FAM9C, Protein FAM9C, Homo sapiens

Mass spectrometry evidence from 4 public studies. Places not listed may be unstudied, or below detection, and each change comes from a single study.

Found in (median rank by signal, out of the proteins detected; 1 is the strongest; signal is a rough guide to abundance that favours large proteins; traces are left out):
  H1688 cells; no. 1300 of 2200 (1 study)
  lymphoma cell lines; no. 3100 of 9100 (1 study)

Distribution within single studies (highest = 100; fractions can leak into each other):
  HCC1954 cells 100, HCC1569 cells 18, BT-549 cells 12, LCC2 cells 12, down to MCF7 cells 10
  SUM185PE cells 100, BT-549 cells 10, HCC2157 cells 10, HCC1599 cells 10, down to MDA-MB-231 cells 8